Title: Proteome of laser-microdissected contralateral motor cortex in control mice after unilateral carotid artery occlusion [1-295 of 2066]

Mice had one common carotid artery occluded, which causes a modest, lasting reduction of blood flow to the brain on that side and is used to model asymptomatic carotid artery disease. These control mice carry an IL-6 transgene that is switched on only by Cre recombinase, but they lack the astrocyte-specific, tamoxifen-inducible Cre, so tamoxifen leaves it silent. Five days after occlusion, motor cortex on the side opposite the occlusion was cut out of frozen sections by laser capture microdissection and analysed by label-free mass spectrometry.

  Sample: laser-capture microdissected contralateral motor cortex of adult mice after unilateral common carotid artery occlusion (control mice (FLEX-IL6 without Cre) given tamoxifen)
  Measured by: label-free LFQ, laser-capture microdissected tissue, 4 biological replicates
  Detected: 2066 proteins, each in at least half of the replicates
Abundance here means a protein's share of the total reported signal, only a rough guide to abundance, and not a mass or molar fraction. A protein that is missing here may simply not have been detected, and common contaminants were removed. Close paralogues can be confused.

Gene	Description	Share (ppm)
Actg1	Actin, cytoplasmic 2	44000
Tubb4b	Tubulin beta-4B chain	34000
Tuba1a/Tuba3a	Tubulin alpha-1A chain	26000
Mbp		26000
Atp1a3	Sodium/potassium-transporting ATPase subunit alpha-3	18000
Dpysl2	Dihydropyrimidinase-related protein 2	17000
Gapdh	Glyceraldehyde-3-phosphate dehydrogenase	15000
Sptan1	Spectrin alpha chain, non-erythrocytic 1	14000
Basp1	Brain acid soluble protein 1	14000
Calm1	Calmodulin	13000
Atp5f1a	ATP synthase F(1) complex subunit alpha, mitochondrial	13000
Atp5f1b	ATP synthase F(1) complex catalytic subunit beta, mitochondrial	12000
Ckb	Creatine kinase B-type	12000
Eno1	Alpha-enolase	11000
Aldoa	Fructose-bisphosphate aldolase A	10000
Hspa8	Heat shock cognate 71 kDa protein	10000
Cltc	Clathrin heavy chain 1	9500
Ywhaz	14-3-3 protein zeta/delta	9400
Mdh2	Malate dehydrogenase, mitochondrial	9300
Stxbp1	Syntaxin-binding protein 1	9100
Pkm	Pyruvate kinase PKM	8400
Camk2a	Calcium/calmodulin-dependent protein kinase type II subunit alpha	8300
Dnm1	Dynamin-1	7900
Eno2	Gamma-enolase	7300
Glul	Glutamine synthetase	7200
Aco2	Aconitate hydratase, mitochondrial	7000
Syn1	Synapsin-1	6900
Sptbn1	Spectrin beta chain, non-erythrocytic 1	6600
Tubb5	Tubulin beta-5 chain	6400
Ywhag	14-3-3 protein gamma	6200
Tpi1	Triosephosphate isomerase	6000
Tubb2a	Tubulin beta-2A chain	6000
Cnp	2',3'-cyclic-nucleotide 3'-phosphodiesterase	5900
Vdac1	Non-selective voltage-gated ion channel VDAC1	5500
Ppia	Peptidyl-prolyl cis-trans isomerase A	5400
Got2	Aspartate aminotransferase, mitochondrial	5200
H2bc7/H2bc12/Hist1h2bp/…	Histone H2B type 1-F/J/L	5100
Atp1b1	Sodium/potassium-transporting ATPase subunit beta-1	5000
Pgk1	Phosphoglycerate kinase 1	4900
Ywhae	14-3-3 protein epsilon	4900
H4c1	Histone H4	4700
Nsf	Vesicle-fusing ATPase	4600
Uba52/Rps27a/Ubb/…	Ubiquitin-ribosomal protein eL40 fusion protein	4500
H3-3a/H3-5	Histone H3.3	4500
Atp1a1	Sodium/potassium-transporting ATPase subunit alpha-1	4400
Tubb3	Tubulin beta-3 chain	4300
H2ac12/H2ac15/Hist1h2af/…	Histone H2A type 1-H	4200
Slc25a4	ADP/ATP translocase 1	4100
Thy1	Thy-1 membrane glycoprotein	4100
Cfl1	Cofilin-1	4000
Hsp90ab1	Heat shock protein HSP 90-beta	3900
Gpi	Glucose-6-phosphate isomerase	3800
Map2	Microtubule-associated protein 2	3800
Gnao1	Guanine nucleotide-binding protein G(o) subunit alpha	3700
Hk1	Hexokinase-1	3700
Got1	Aspartate aminotransferase, cytoplasmic	3700
Ldhb	L-lactate dehydrogenase B chain	3600
Eef1a2	Elongation factor 1-alpha 2	3600
Nefm	Neurofilament medium polypeptide	3600
Atp6v1a	V-type proton ATPase catalytic subunit A	3500
Nefl	Neurofilament light polypeptide	3400
Pgam1	Phosphoglycerate mutase 1	3300
Snca	Alpha-synuclein	3300
Mdh1	Malate dehydrogenase, cytoplasmic	3300
Tubb4a	Tubulin beta-4A chain	3100
Syt1	Synaptotagmin-1	3000
Gnb2	Guanine nucleotide-binding protein G(I)/G(S)/G(T) subunit beta-2	2900
Hspd1	60 kDa heat shock protein, mitochondrial	2900
Atp1a2	Sodium/potassium-transporting ATPase subunit alpha-2	2800
Aldoc	Fructose-bisphosphate aldolase C	2800
Map1a	Microtubule-associated protein 1A	2800
Gdi1	Rab GDP dissociation inhibitor alpha	2800
Slc1a2	Excitatory amino acid transporter 2	2700
Tuba4a	Tubulin alpha-4A chain	2700
Atp6v1b2	V-type proton ATPase subunit B, brain isoform	2700
Uqcrc2	Cytochrome b-c1 complex subunit 2, mitochondrial	2600
Ckmt1	Creatine kinase U-type, mitochondrial	2600
Ppp3ca	Protein phosphatase 3 catalytic subunit alpha	2400
Pebp1	Phosphatidylethanolamine-binding protein 1	2400
Glud1	Glutamate dehydrogenase 1, mitochondrial	2400
Ina	Alpha-internexin	2400
Hsp90aa1	Heat shock protein HSP 90-alpha	2400
Ywhah	14-3-3 protein eta	2300
Atp2b2	Plasma membrane calcium-transporting ATPase 2	2300
Hnrnpa2b1	Heterogeneous nuclear ribonucleoproteins A2/B1	2300
Sh3gl2	Endophilin-A1	2300
Snap25	Synaptosomal-associated protein 25	2200
Dync1h1	Cytoplasmic dynein 1 heavy chain 1	2200
Gnb1	Guanine nucleotide-binding protein G(I)/G(S)/G(T) subunit beta-1	2200
Prdx5	Peroxiredoxin-5, mitochondrial	2200
Tppp	Tubulin polymerization-promoting protein	2200
Uchl1	Ubiquitin carboxyl-terminal hydrolase isozyme L1	2100
Septin7	Septin-7	2100
Snap91	Clathrin coat assembly protein AP180	2100
Mapt	Microtubule-associated protein tau	2100
Ldha	L-lactate dehydrogenase A chain	2100
Nrgn	Neurogranin	2100
Cycs	Cytochrome c, somatic	2100
Cox5a	Cytochrome c oxidase subunit 5A, mitochondrial	2100
Ywhab	14-3-3 protein beta/alpha	2000
Septin5	Septin-5	2000
Atp5pd	ATP synthase peripheral stalk subunit d, mitochondrial	2000
Vdac2	Non-selective voltage-gated ion channel VDAC2	2000
Cs	Citrate synthase, mitochondrial	1900
Syn2	Synapsin-2	1900
Crmp1	Dihydropyrimidinase-related protein 1	1900
Stx1b	Syntaxin-1B	1900
Ap2b1	AP-2 complex subunit beta	1900
Map6	Microtubule-associated protein 6	1900
Actc1/Acta2/Actg2	Actin, alpha cardiac muscle 1	1800
Uqcrc1	Cytochrome b-c1 complex subunit 1, mitochondrial	1800
Ap2m1	AP-2 complex subunit mu	1700
Pacsin1	Protein kinase C and casein kinase substrate in neurons protein 1	1700
Ank2	Ankyrin-2	1700
Atp6v1e1	V-type proton ATPase subunit E 1	1700
Ncam1	Neural cell adhesion molecule 1	1700
Gpm6a	Neuronal membrane glycoprotein M6-a	1700
Hbb-bs	Beta-globin	1600
Rab3a	Ras-related protein Rab-3A	1600
Sod1	Superoxide dismutase [Cu-Zn]	1600
Sptbn2	Spectrin beta chain	1600
Hnrnpa3	Heterogeneous nuclear ribonucleoprotein A3	1500
Idh3a	Isocitrate dehydrogenase [NAD] subunit alpha, mitochondrial	1500
Map1b	Microtubule-associated protein 1B	1500
Actn1	F-actin cross-linking protein	1500
Sncb	Beta-synuclein	1500
Cntn1	Contactin-1	1500
Atp5f1c	ATP synthase F(1) complex subunit gamma, mitochondrial	1500
Plp1	Myelin proteolipid protein	1400
Hspa9	Stress-70 protein, mitochondrial	1400
Pfkm	ATP-dependent 6-phosphofructokinase, muscle type	1400
Napb	Beta-soluble NSF attachment protein	1400
Atp5po	ATP synthase peripheral stalk subunit OSCP, mitochondrial	1400
Slc25a3	Solute carrier family 25 member 3	1400
Cox4i1	Cytochrome c oxidase subunit 4 isoform 1, mitochondrial	1300
Hspe1	10 kDa heat shock protein, mitochondrial	1300
H1-2	Histone H1.2	1300
Amph	Amphiphysin	1300
Atp5if1	ATPase inhibitor, mitochondrial	1300
Camk2b	Calcium/calmodulin-dependent protein kinase type II subunit beta	1300
Epb41l3	Band 4.1-like protein 3	1300
Pdhb	Pyruvate dehydrogenase E1 component subunit beta, mitochondrial	1300
Gm20390	Nucleoside diphosphate kinase	1300
Uba1	Ubiquitin-like modifier-activating enzyme 1	1300
Tuba1b	Tubulin alpha-1B chain	1300
Gstm1	Glutathione S-transferase Mu 1	1200
Tpm1	Tropomyosin 1, alpha	1200
Vcp	Transitional endoplasmic reticulum ATPase	1200
Tkt	Transketolase	1200
Idh3b	Isocitrate dehydrogenase	1200
Atp2b1	Plasma membrane calcium-transporting ATPase 1	1200
Immt	MICOS complex subunit Mic60	1200
Vsnl1	Visinin-like protein 1	1200
Nptn	Neuroplastin	1200
Dld	Dihydrolipoyl dehydrogenase, mitochondrial	1200
Dlat	Dihydrolipoyllysine-residue acetyltransferase component of pyruvate dehydrogenase complex, mitochondrial	1200
Prdx6	Peroxiredoxin-6	1200
Atp6v0a1	V-type proton ATPase 116 kDa subunit a 1	1200
Pygb	Glycogen phosphorylase, brain form	1100
Ywhaq	14-3-3 protein theta	1100
Tnr	Tenascin-R	1100
Cox6b1	Cytochrome c oxidase subunit 6B1	1100
Ppp2r1a	Serine/threonine-protein phosphatase 2A 65 kDa regulatory subunit A alpha isoform	1100
Atp6v1g2	V-type proton ATPase subunit G 2	1100
Prdx2	Peroxiredoxin-2	1100
Acat1	Acetyl-CoA acetyltransferase, mitochondrial	1100
Ppp3r1	Calcineurin subunit B type 1	1100
Ap2a2	AP-2 complex subunit alpha-2	1100
Septin11	Septin-11	1100
Psd3	PH and SEC7 domain-containing protein 3	1100
Hba	Hemoglobin subunit alpha	1100
Oxct1	Succinyl-CoA:3-ketoacid coenzyme A transferase 1, mitochondrial	1000
Ndufa4	Cytochrome c oxidase subunit NDUFA4	1000
Slc25a5	ADP/ATP translocase 2	1000
Pdha1	Pyruvate dehydrogenase E1 component subunit alpha, somatic form, mitochondrial	1000
Sod2	Superoxide dismutase [Mn], mitochondrial	1000
Efhd2	EF-hand domain-containing protein D2	1000
Pura	Transcriptional activator protein Pur-alpha	1000
Uqcrfs1	Cytochrome b-c1 complex subunit Rieske, mitochondrial	980
Tagln3	Transgelin-3	980
Septin3	Neuronal-specific septin-3	970
Hnrnpk	Heterogeneous nuclear ribonucleoprotein K	970
Vamp2	Vesicle-associated membrane protein 2	970
Hspa4	Heat shock 70 kDa protein 4	970
Tufm	Elongation factor Tu, mitochondrial	960
Gstp1/Gstp2	Glutathione S-transferase P 1	950
Ca2	Carbonic anhydrase 2	950
Ndufs1	NADH-ubiquinone oxidoreductase 75 kDa subunit, mitochondrial	940
Synj1	Synaptojanin-1	920
Cox6c	Cytochrome c oxidase subunit 6C	920
Ap2a1	AP-2 complex subunit alpha-1	920
Atp2a2	Sarcoplasmic/endoplasmic reticulum calcium ATPase 2	920
Atp5pb	ATP synthase peripheral stalk subunit b, mitochondrial	910
Ogdh	2-oxoglutarate dehydrogenase complex component E1	910
Cend1	Cell cycle exit and neuronal differentiation protein 1	910
Gap43	Neuromodulin	910
Stmn1	Stathmin	900
Cap1	Adenylyl cyclase-associated protein 1	900
Eef1a1	Elongation factor 1-alpha 1	890
Stx1a	Syntaxin-1A	890
Marcks	Myristoylated alanine-rich C-kinase substrate	880
Stip1	Stress-induced-phosphoprotein 1	870
Wdr1	WD repeat-containing protein 1	870
Plcb1	1-phosphatidylinositol 4,5-bisphosphate phosphodiesterase beta-1	860
Gda	Guanine deaminase	860
Atp5me	ATP synthase F(0) complex subunit e, mitochondrial	860
Uqcrb	Cytochrome b-c1 complex subunit 7	850
Myh10	Myosin-10	840
Atp6v1h	V-type proton ATPase subunit H	820
Pdia3	Protein disulfide-isomerase A3	820
Eef2	Elongation factor 2	810
Fh	Fumarate hydratase, mitochondrial	810
Cltb	Clathrin light chain B	790
Bin1	Myc box-dependent-interacting protein 1	790
Gdi2	Rab GDP dissociation inhibitor beta	780
Sucla2	Succinate--CoA ligase [ADP-forming] subunit beta, mitochondrial	780
Slc25a12	Electrogenic aspartate/glutamate antiporter SLC25A12, mitochondrial	780
Dynll2	Dynein light chain 2, cytoplasmic	780
Myo5a	Unconventional myosin-Va	770
Pfkp	ATP-dependent 6-phosphofructokinase, platelet type	770
Gls	Glutaminase kidney isoform, mitochondrial	770
Coro1a	Coronin-1A	760
Pfn2	Profilin-2	760
Vdac3	Non-selective voltage-gated ion channel VDAC3	740
Ak1	Adenylate kinase isoenzyme 1	740
Dnm1l	Dynamin-1-like protein	740
Capza2	F-actin-capping protein subunit alpha-2	730
Sfn	14-3-3 protein sigma	720
Gng2	Guanine nucleotide-binding protein G(I)/G(S)/G(O) subunit gamma-2	720
Sdha	Succinate dehydrogenase [ubiquinone] flavoprotein subunit, mitochondrial	720
Fscn1	Fascin	710
Hnrnpu	Heterogeneous nuclear ribonucleoprotein U	700
Asrgl1	Isoaspartyl peptidase/L-asparaginase	700
Ntm	Neurotrimin	700
Gpd2	Glycerol-3-phosphate dehydrogenase, mitochondrial	700
Atp5pf	ATP synthase peripheral stalk subunit F6, mitochondrial	690
Clta	Clathrin light chain A	690
Prdx1	Peroxiredoxin-1	690
Cplx2	Complexin-2	690
Ndrg2	Protein NDRG2	690
Bsn	Protein bassoon	690
Ndufa10	NADH dehydrogenase [ubiquinone] 1 alpha subcomplex subunit 10, mitochondrial	680
Slc12a5	Solute carrier family 12 member 5	680
Napg	Gamma-soluble NSF attachment protein	680
Calr	Calreticulin	670
Sfxn3	Sideroflexin-3	670
Rac1/Rac3/Rac2	Ras-related C3 botulinum toxin substrate 1	670
Psap	Prosaposin	660
Nfasc	Neurofascin	660
Arhgdia	Rho GDP-dissociation inhibitor 1	660
Suclg1	Succinate--CoA ligase [ADP/GDP-forming] subunit alpha, mitochondrial	650
Cadps	Calcium-dependent secretion activator 1	650
Atp1b2	Sodium/potassium-transporting ATPase subunit beta-2	650
Dlg4	Disks large homolog 4	650
Acot7	Cytosolic acyl coenzyme A thioester hydrolase	650
Dlst	Dihydrolipoyllysine-residue succinyltransferase component of 2-oxoglutarate dehydrogenase complex, mitochondrial	640
Slc25a11	Mitochondrial 2-oxoglutarate/malate carrier protein	640
Ran	GTP-binding nuclear protein Ran	640
Park7	Parkinson disease protein 7 homolog	630
Sirpa	Tyrosine-protein phosphatase non-receptor type substrate 1	630
Fabp3	Fatty acid-binding protein, heart	630
Ndufv1	NADH dehydrogenase [ubiquinone] flavoprotein 1, mitochondrial	620
H1-0	Histone H1.0	620
Hspa12a	Heat shock 70 kDa protein 12A	620
Cplx1	Complexin-1	620
Atp6v0d1	V-type proton ATPase subunit d 1	620
Atp6v1c1	V-type proton ATPase subunit C 1	620
Hspa5	Endoplasmic reticulum chaperone BiP	610
Abat	4-aminobutyrate aminotransferase, mitochondrial	610
Pfn1	Profilin-1	610
Ahcyl1	S-adenosylhomocysteine hydrolase-like protein 1	600
Cyc1	Cytochrome c1, heme protein, mitochondrial	600
Ndufa8	NADH dehydrogenase [ubiquinone] 1 alpha subcomplex subunit 8	590
Cox6a1	Cytochrome c oxidase subunit 6A1, mitochondrial	590
Srcin1	SRC kinase signaling inhibitor 1	590
Homer1	Homer protein homolog 1	590
Atp5mg	ATP synthase F(0) complex subunit g, mitochondrial	590
Fkbp1a	Peptidyl-prolyl cis-trans isomerase FKBP1A	580
Ptprz1	Receptor-type tyrosine-protein phosphatase zeta	570
Cand1	Cullin-associated NEDD8-dissociated protein 1	560
Plec	Plectin	560
Slc3a2	Amino acid transporter heavy chain SLC3A2	560
Aldh5a1	Succinate-semialdehyde dehydrogenase, mitochondrial	560
Cadm2	Cell adhesion molecule 2	560
Rpl4	Large ribosomal subunit protein uL4	560
Pvalb	Parvalbumin alpha	550
Lasp1	LIM and SH3 domain protein 1	550
H1-4	Histone H1.4	550
Pdxk	Pyridoxal kinase	550
Slc25a22	Mitochondrial glutamate carrier 1	540
Uqcrh	Cytochrome b-c1 complex subunit 6, mitochondrial	540
Actn4	Alpha-actinin-4	540
Add1	Alpha-adducin	540
Nefh	Neurofilament heavy polypeptide	540
Tceal3	Transcription elongation factor A protein-like 3	540

Cytoskeletal proteins and glycolytic enzymes lead the list. Myelin basic protein ranks third, above all the neuronal and synaptic proteins such as Atp1a3, Camk2a, Stxbp1, dynamin-1 and synapsin-1, so the sample carries a substantial myelin (white-matter) signal as well as grey-matter proteins. Values are shares of total protein, not absolute amounts.